Protocadherin-8 (Pcdh8) in Mus musculus [Q7TSK3]

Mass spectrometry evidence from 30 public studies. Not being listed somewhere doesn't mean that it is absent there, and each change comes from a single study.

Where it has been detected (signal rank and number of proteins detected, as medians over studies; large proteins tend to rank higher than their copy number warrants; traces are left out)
- forearm bone [#1000 of 6400 (1 study)]
- pelvis [#1100 of 6100 (1 study)]
- femur [#1100 of 6200 (1 study)]
- calvaria [#1000 of 4600 (1 study)]
- cerebrospinal fluid [#730 of 1900 (5 studies, 440 to 1500)]
- anterior presomitic mesoderm [#2600 of 7500 (1 study)]
- cultured hippocampal neurons [#2100 of 4400 (1 study)]
- posterior presomitic mesoderm [#3200 of 7800 (1 study)]
- hippocampal neurons [#3100 of 7300 (2 studies, 2600 to 3600)]
- cortical neurons [#3100 of 6000 (5 studies, 1600 to 4000)]
- primary neurons [#3800 of 9200 (1 study)]
- dentate gyrus [#3000 of 4700 (1 study)]
- somites [#3800 of 7500 (1 study)]
- cerebral cortex [#4300 of 7200 (3 studies, 3300 to 4400)]
- hippocampus [#4400 of 6900 (4 studies, 2600 to 5000)]
- retina [#5000 of 7700 (1 study)]
- brain [#5400 of 8600 (4 studies, 4200 to 6700)]
- striatum [#5900 of 8800 (1 study)]

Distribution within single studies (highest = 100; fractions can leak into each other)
- anterior presomitic mesoderm 100, somites 23, posterior presomitic mesoderm 14

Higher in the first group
- pilocarpine-induced status epilepticus vs mock treatment, both 4 h after, diazepam given to both — hippocampus of adult male C57BL/6N mice — 2.2-fold (n=4)
- pilocarpine-induced status epilepticus vs mock treatment, both 24 h after, diazepam given to both — hippocampus of adult male C57BL/6N mice — 1.5-fold (n=4)
- rd10 (vehicle-treated) vs normal C57BL/6J — neural retina of mice at postnatal day 18 — quantified only in rd10 vehicle (n=4)

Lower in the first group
- 4 weeks vs 1 week of age — brain of C57BL/6J mice — 2.5-fold (n=9)

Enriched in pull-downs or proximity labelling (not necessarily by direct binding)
- PSD95 intrabody-TurboID vs control TurboID, AppNL-G-F mice, 6 months — biotinylated proteins captured from hippocampal CA1 pyramidal neurons of mice — quantified only in APP 6m PSD95 (n=4)
- anti-IgLON5 antibody-induced IgLON5 cluster proximity labeling vs control IgG labeling — primary hippocampal neurons from wild-type neonatal mice cultured to DIV12, biotinylated by antibody-guided proximity labeling — 3.2-fold (n=4)

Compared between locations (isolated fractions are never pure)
- posterior PSM vs anterior PSM — Mus musculus — 8.1-fold lower (n=3)
- somites vs anterior PSM at timepoint 2 — Mus musculus — 5.1-fold lower (n=4)

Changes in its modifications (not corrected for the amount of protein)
- S1033 and/or S1053 phosphorylation (Q7TSK3): pilocarpine-induced status epilepticus vs mock treatment, both 4 h after, diazepam given to both — hippocampus of adult male C57BL/6N mice — 1.4-fold higher (n=4)
- S798 phosphorylation (Q7TSK3): pilocarpine-induced status epilepticus vs mock treatment, both 4 h after, diazepam given to both — hippocampus of adult male C57BL/6N mice — 1.8-fold higher (n=4)
- S798 phosphorylation (Q7TSK3): pilocarpine-induced status epilepticus vs mock treatment, both 24 h after, diazepam given to both — hippocampus of adult male C57BL/6N mice — 1.7-fold higher (n=4)
- S802 phosphorylation (Q7TSK3): pilocarpine-induced status epilepticus vs mock treatment, both 4 h after, diazepam given to both — hippocampus of adult male C57BL/6N mice — 1.7-fold higher (n=4)
- S802 phosphorylation (Q7TSK3): pilocarpine-induced status epilepticus vs mock treatment, both 24 h after, diazepam given to both — hippocampus of adult male C57BL/6N mice — 1.8-fold higher (n=4)
- S880 phosphorylation (Q7TSK3): pilocarpine-induced status epilepticus vs mock treatment, both 4 h after, diazepam given to both — hippocampus of adult male C57BL/6N mice — 2.1-fold higher (n=4)
- S926 phosphorylation (Q7TSK3): pilocarpine-induced status epilepticus vs mock treatment, both 4 h after, diazepam given to both — hippocampus of adult male C57BL/6N mice — 1.6-fold higher (n=4)
- T806 phosphorylation (Q7TSK3): pilocarpine-induced status epilepticus vs mock treatment, both 4 h after, diazepam given to both — hippocampus of adult male C57BL/6N mice — 1.5-fold higher (n=4)
- T806 phosphorylation (Q7TSK3): pilocarpine-induced status epilepticus vs mock treatment, both 24 h after, diazepam given to both — hippocampus of adult male C57BL/6N mice — 1.8-fold higher (n=4)